## V-set and immunoglobulin domain containing 4 (VSIG4) in Macaca mulatta [A0A5F8ACF7]

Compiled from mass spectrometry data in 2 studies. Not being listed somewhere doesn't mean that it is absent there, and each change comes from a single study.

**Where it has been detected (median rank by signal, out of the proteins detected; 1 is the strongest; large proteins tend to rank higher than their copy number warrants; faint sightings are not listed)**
  cerebrospinal fluid: rank 290 of 750 (1 study)

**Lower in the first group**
  albumin-depleted amniotic fluid from pregnant rhesus macaques | gestation day 110 vs day 85 | 1.6× (n=7)
  albumin-depleted amniotic fluid from pregnant rhesus macaques | gestation day 135 vs day 85 | 1.8× (n=7)